# Uridine (entries 1 to 285 of 571)

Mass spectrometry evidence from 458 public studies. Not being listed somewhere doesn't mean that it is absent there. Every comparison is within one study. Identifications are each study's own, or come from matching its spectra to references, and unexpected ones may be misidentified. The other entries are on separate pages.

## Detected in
- blood plasma (Homo sapiens): 44 studies
- liver (Mus musculus): 32 studies
- blood serum (Mus musculus): 31 studies
- blood serum (Homo sapiens): 24 studies
- blood plasma (Mus musculus): 20 studies
- heart (Mus musculus): 15 studies
- feces (Homo sapiens): 11 studies
- kidney (Mus musculus): 9 studies
- cecal contents (Mus musculus): 9 studies
- urine (Homo sapiens): 8 studies
- feces (Mus musculus): 8 studies
- brain (Mus musculus): 7 studies
- skeletal muscle (Mus musculus): 6 studies
- lung (Mus musculus): 6 studies
- liver (Homo sapiens): 5 studies
- cerebrospinal fluid (Mus musculus): 5 studies
- infected red blood cells (Plasmodium falciparum with Homo sapiens): 5 studies
- blood plasma (Rattus norvegicus): 5 studies
- cerebrospinal fluid (Homo sapiens): 4 studies
- saliva (Homo sapiens): 4 studies
- left ventricle (Homo sapiens): 4 studies
- MDA-MB-231 cells (Homo sapiens): 4 studies
- urine (Mus musculus): 4 studies
- hippocampus (Mus musculus): 4 studies
- cultured cells (Saccharomyces cerevisiae): 4 studies
- feces (microbial community with Homo sapiens): 4 studies
- skeletal muscle (Bos taurus): 3 studies
- cultured cells (Escherichia coli): 3 studies
- blood (Homo sapiens): 3 studies
- breast milk (Homo sapiens): 3 studies
- K562 cells (Homo sapiens): 3 studies
- red blood cells (Homo sapiens): 3 studies
- HEK293 cells (Homo sapiens): 3 studies
- CD8 T cells (Mus musculus): 3 studies
- bone marrow-derived macrophages (Mus musculus): 3 studies
- cecum (Mus musculus): 3 studies
- spleen (Mus musculus): 3 studies
- liver (Rattus norvegicus): 3 studies
- uterine fluid (Bos taurus): 2 studies
- L1 larva (Caenorhabditis elegans): 2 studies
- blood serum (Canis lupus familiaris): 2 studies
- larva (Danio rerio): 2 studies
- liver (Danio rerio): 2 studies
- whole body (Drosophila melanogaster): 2 studies
- head (Drosophila melanogaster): 2 studies
- prostate cancer cell lines (Homo sapiens): 2 studies
- stomach cancer cell lines (Homo sapiens): 2 studies
- thyroid cancer cells (Homo sapiens): 2 studies
- urinary tract cancer cells (Homo sapiens): 2 studies
- pancreas (Homo sapiens): 2 studies
- MDA-MB-468 cells (Homo sapiens): 2 studies
- fibroblasts (Homo sapiens): 2 studies
- PC-3 cells (Homo sapiens): 2 studies
- xenograft tumor (Homo sapiens with Mus musculus): 2 studies
- right ventricle (Homo sapiens): 2 studies
- A549 cells (Homo sapiens): 2 studies
- cerebellum (Homo sapiens): 2 studies
- MCF7 cells (Homo sapiens): 2 studies
- leaf (Lactuca sativa): 2 studies
- gastrocnemius muscle (Mus musculus): 2 studies
- quadriceps muscle (Mus musculus): 2 studies
- small intestine contents (Mus musculus): 2 studies
- cecal contents (Mus musculus with Clostridium sporogenes): 2 studies
- feces (Mus musculus with Clostridium sporogenes): 2 studies
- heart ventricle (Mus musculus): 2 studies
- cerebral cortex (Mus musculus): 2 studies
- retina (Mus musculus): 2 studies
- colon contents (Mus musculus): 2 studies
- frontal cortex (Mus musculus): 2 studies
- cortex (Mus musculus): 2 studies
- colon (Mus musculus): 2 studies
- hippocampus (Rattus norvegicus): 2 studies
- heart (Rattus norvegicus): 2 studies
- blood serum (Rattus norvegicus): 2 studies
- right ventricle (Rattus norvegicus): 2 studies
- lung (Rattus norvegicus): 2 studies
- sea ice (microbial community): 2 studies
- eggs (Aedes albopictus): 1 study
- edible part (Allium sativum): 1 study
- bulb (Allium sativum): 1 study
- whole animal (Aphaenogaster picea): 1 study
- seedling (Arabidopsis thaliana): 1 study
- inflorescence (Arabidopsis thaliana): 1 study
- leaf (Arabidopsis thaliana): 1 study
- root (Arabidopsis thaliana): 1 study
- cultured cells (Auxenochlorella protothecoides): 1 study
- merozoites (Babesia divergens): 1 study
- cultured cells (Beauveria bassiana): 1 study
- blood serum (Bos indicus): 1 study
- blood plasma (Bos taurus): 1 study
- leaf (Brassica nigra): 1 study
- whole animal (Caenorhabditis elegans): 1 study
- cultured cells (Candida albicans): 1 study
- duodenum (Canis lupus familiaris): 1 study
- ileum (Canis lupus familiaris): 1 study
- colon (Canis lupus familiaris): 1 study
- rectum (Canis lupus familiaris): 1 study
- MDCK cells (Canis lupus familiaris): 1 study
- blood plasma (Capra hircus): 1 study
- milk (Capra hircus): 1 study
- hemolymph (Cherax tenuimanus): 1 study
- cultured cells (Chlamydomonas reinhardtii): 1 study
- mother bulb (Corydalis yanhusuo): 1 study
- son bulb (Corydalis yanhusuo): 1 study
- cultured cells (Cryptococcus neoformans): 1 study
- root (Cynodon transvaalensis with Belonolaimus longicaudatus): 1 study
- whole larva (Danio rerio): 1 study
- embryo (Danio rerio): 1 study
- brain (Danio rerio): 1 study
- eye (Danio rerio): 1 study
- fin (Danio rerio): 1 study
- heart (Danio rerio): 1 study
- intestine (Danio rerio): 1 study
- muscle (Danio rerio): 1 study
- blood serum (Danio rerio): 1 study
- edible part (Daucus carota): 1 study
- larva (Drosophila melanogaster): 1 study
- whole body (Drosophila pseudoobscura): 1 study
- whole body (Drosophila sechellia): 1 study
- whole body (Drosophila simulans): 1 study
- larva (Duponchelia fovealis): 1 study
- larva (Duponchelia fovealis with Beauveria bassiana): 1 study
- fruit (Eriobotrya japonica): 1 study
- feces (Felis catus): 1 study
- edible part (Fragaria x ananassa): 1 study
- edible part (Glycine max): 1 study
- cultured cells (Haemophilus influenzae): 1 study
- latex (Hevea brasiliensis): 1 study
- autonomic ganglia cancer cell lines (Homo sapiens): 1 study
- biliary tract cancer cell lines (Homo sapiens): 1 study
- bone cancer cell lines (Homo sapiens): 1 study
- breast cancer cell lines (Homo sapiens): 1 study
- central nervous system cancer cell lines (Homo sapiens): 1 study
- endometrium cancer cell lines (Homo sapiens): 1 study
- haematopoietic and lymphoid cancer cell lines (Homo sapiens): 1 study
- kidney cancer cell lines (Homo sapiens): 1 study
- large intestine cancer cell lines (Homo sapiens): 1 study
- liver cancer cell lines (Homo sapiens): 1 study
- lung cancer cell lines (Homo sapiens): 1 study
- esophagus cancer cell lines (Homo sapiens): 1 study
- ovary cancer cell lines (Homo sapiens): 1 study
- pancreas cancer cell lines (Homo sapiens): 1 study
- pleura cancer cell lines (Homo sapiens): 1 study
- salivary gland cancer cell lines (Homo sapiens): 1 study
- skin cancer cell lines (Homo sapiens): 1 study
- soft tissue cancer cell lines (Homo sapiens): 1 study
- upper aerodigestive tract cancer cell lines (Homo sapiens): 1 study
- scalp (Homo sapiens): 1 study
- glioblastoma stem cells (Homo sapiens): 1 study
- AML cell lines (Homo sapiens): 1 study
- keratinocytes (Homo sapiens): 1 study
- melanoma cells (Homo sapiens): 1 study
- pancreatic cyst fluid (Homo sapiens): 1 study
- pluripotent stem cells (Homo sapiens): 1 study
- induced neurons (Homo sapiens): 1 study
- prostate (Homo sapiens): 1 study
- muscle (Homo sapiens): 1 study
- HT-29 cells (Homo sapiens): 1 study
- neuroblastoma cell lines (Homo sapiens): 1 study
- osteosarcoma cell lines (Homo sapiens): 1 study
- ovarian cancer cell lines (Homo sapiens): 1 study
- pancreatic cancer cell lines (Homo sapiens): 1 study
- soft tissue sarcoma cells (Homo sapiens): 1 study
- upper aerodigestive cancer cells (Homo sapiens): 1 study
- blood serum (Homo sapiens with Plasmodium falciparum): 1 study
- jejunum lumen (Homo sapiens): 1 study
- 8988T cells (Homo sapiens): 1 study
- HT-1080 cells (Homo sapiens): 1 study
- HK-2 cells (Homo sapiens): 1 study
- 786-O cells (Homo sapiens): 1 study
- 786-M1A cells (Homo sapiens): 1 study
- 786-M2A cells (Homo sapiens): 1 study
- HOG cells (Homo sapiens): 1 study
- U2OS cells (Homo sapiens): 1 study
- brain organoids (Homo sapiens): 1 study
- midbrain organoids (Homo sapiens): 1 study
- intestinal lumen (Homo sapiens): 1 study
- stool (Homo sapiens): 1 study
- neutrophils (Homo sapiens): 1 study
- thyroid (Homo sapiens): 1 study
- fallopian tube epithelial cells (Homo sapiens): 1 study
- ovarian cancer cells (Homo sapiens): 1 study
- A549 cells (Homo sapiens with Rickettsia parkeri): 1 study
- amniotic fluid (Homo sapiens): 1 study
- inferior temporal gyrus (Homo sapiens): 1 study
- multiple myeloma cells (Homo sapiens): 1 study
- tumor-associated myeloid cells (Homo sapiens): 1 study
- rectal tumor (Homo sapiens): 1 study
- KURAMOCHI cells (Homo sapiens): 1 study
- cortical organoids (Homo sapiens): 1 study
- primary tumor (Homo sapiens): 1 study
- metastatic tumor (Homo sapiens): 1 study
- glioblastoma cells (Homo sapiens): 1 study
- JHOC-5 cells (Homo sapiens): 1 study
- skin-derived cells (Homo sapiens): 1 study
- CAL-120 cells (Homo sapiens): 1 study
- HCC1806 cells (Homo sapiens): 1 study
- Hs 578T cells (Homo sapiens): 1 study
- SUM159PT cells (Homo sapiens): 1 study
- BT-474 cells (Homo sapiens): 1 study
- pulmonary artery smooth muscle cells (Homo sapiens): 1 study
- lymphoblastoid cells (Homo sapiens): 1 study
- iPSC-derived cardiomyocytes (Homo sapiens): 1 study
- lung tumor (Homo sapiens): 1 study
- T cells (Homo sapiens): 1 study
- MIA PaCa-2 cells (Homo sapiens): 1 study
- red blood cells (Homo sapiens with Plasmodium falciparum): 1 study
- CAR-T cells (Homo sapiens): 1 study
- monocytes (Homo sapiens): 1 study
- vitreous humor (Homo sapiens): 1 study
- SEM cells (Homo sapiens): 1 study
- HEK293T cells (Homo sapiens): 1 study
- red blood cells (Homo sapiens with Babesia divergens): 1 study
- MCF10A cells (Homo sapiens): 1 study
- clear cell renal cell carcinoma (Homo sapiens): 1 study
- kidney (Homo sapiens): 1 study
- right atrium (Homo sapiens): 1 study
- cerebral cortex (Homo sapiens): 1 study
- lymphoblastoid cell lines (Homo sapiens): 1 study
- iPSC-derived forebrain neurons (Homo sapiens): 1 study
- iPSC-derived forebrain excitatory neurons (Homo sapiens): 1 study
- 143B cells (Homo sapiens with Saccharomyces cerevisiae): 1 study
- glioma stem cells (Homo sapiens): 1 study
- embryo (Hordeum vulgare): 1 study
- liver (Macaca fascicularis): 1 study
- hepatic portal vein serum (Macaca fascicularis): 1 study
- blood plasma (Macaca mulatta): 1 study
- fruit (Malus domestica): 1 study
- pupa (Megachile rotundata): 1 study
- cecal contents (Mesocricetus auratus): 1 study
- juvenile (Metacarcinus magister): 1 study
- cultured cells (Methanococcus maripaludis): 1 study
- cultured cells (Mortierella alpina): 1 study
- gut (Mus musculus): 1 study
- epididymal white adipose tissue (Mus musculus): 1 study
- bone marrow (Mus musculus): 1 study
- hindbrain (Mus musculus): 1 study
- induced pluripotent stem cells (Mus musculus): 1 study
- embryonic stem cells (Mus musculus): 1 study
- feces (Mus musculus with Bacteroides acidifaciens): 1 study
- feces (Mus musculus with Clostridia): 1 study
- feces (Mus musculus with Escherichia coli): 1 study
- NIH-3T3 cells (Mus musculus): 1 study
- glioblastoma neurospheres (Mus musculus): 1 study
- placenta (Mus musculus): 1 study
- heart left ventricle (Mus musculus): 1 study
- blood serum (Mus musculus with Pseudomonas aeruginosa): 1 study
- blood (Mus musculus): 1 study
- kidney cortex (Mus musculus): 1 study
- soft tissue sarcoma (Mus musculus): 1 study
- intestinal organoids (Mus musculus): 1 study
- cecal contents (Mus musculus with Bacteroides thetaiotaomicron with Clostridium sporogenes with Escherichia coli): 1 study
- cecal contents (Mus musculus with Bacteroides thetaiotaomicron with Clostridium sporogenes with Escherichia coli with Clostridioides difficile): 1 study
- cecal contents (Mus musculus with Bacteroides thetaiotaomicron with Collinsella aerofaciens with Eubacterium rectale with Parabacteroides distasonis with Edwardsiella tarda): 1 study
- cecal contents (Mus musculus with Bacteroides thetaiotaomicron with Collinsella aerofaciens with Eubacterium rectale with Parabacteroides distasonis with Edwardsiella tarda with Clostridium sporogenes): 1 study
- cecal contents (Mus musculus with Bacteroides thetaiotaomicron): 1 study
- feces (Mus musculus with Bacteroides thetaiotaomicron with Collinsella aerofaciens with Eubacterium rectale with Parabacteroides distasonis with Edwardsiella tarda): 1 study
- feces (Mus musculus with Bacteroides thetaiotaomicron with Collinsella aerofaciens with Eubacterium rectale with Parabacteroides distasonis with Edwardsiella tarda with Clostridium sporogenes): 1 study
- feces (Mus musculus with Bacteroides thetaiotaomicron): 1 study
- feces (Mus musculus with Anaerostipes sp.): 1 study
- feces (Mus musculus with Citrobacter portucalensis): 1 study
- blood serum (Mus musculus with Bacteroides thetaiotaomicron with Collinsella aerofaciens with Eubacterium rectale with Parabacteroides distasonis with Edwardsiella tarda): 1 study
- blood serum (Mus musculus with Bacteroides thetaiotaomicron with Collinsella aerofaciens with Eubacterium rectale with Parabacteroides distasonis with Edwardsiella tarda with Clostridium sporogenes): 1 study
- blood serum (Mus musculus with Bacteroides thetaiotaomicron): 1 study
- blood serum (Mus musculus with Clostridium sporogenes): 1 study
- urine (Mus musculus with Bacteroides thetaiotaomicron with Collinsella aerofaciens with Eubacterium rectale with Parabacteroides distasonis with Edwardsiella tarda): 1 study
- urine (Mus musculus with Bacteroides thetaiotaomicron with Collinsella aerofaciens with Eubacterium rectale with Parabacteroides distasonis with Edwardsiella tarda with Clostridium sporogenes): 1 study
- urine (Mus musculus with Bacteroides thetaiotaomicron): 1 study
- urine (Mus musculus with Clostridium sporogenes): 1 study
- urine (Mus musculus with Anaerostipes sp.): 1 study
- urine (Mus musculus with Citrobacter portucalensis): 1 study
- cecal contents (Mus musculus with Anaerostipes sp.): 1 study
- cecal contents (Mus musculus with Citrobacter portucalensis): 1 study
- blood serum (Mus musculus with Citrobacter portucalensis): 1 study
- blood plasma (Mus musculus with Plasmodium chabaudi): 1 study
- podocytes (Mus musculus): 1 study
- hypothalamus (Mus musculus): 1 study
- medulla (Mus musculus): 1 study
- midbrain (Mus musculus): 1 study
- olfactory bulb (Mus musculus): 1 study
- pons (Mus musculus): 1 study
- thalamus (Mus musculus): 1 study
- basal ganglia (Mus musculus): 1 study
- brown adipose tissue (Mus musculus): 1 study
- stress erythroid progenitors (Mus musculus): 1 study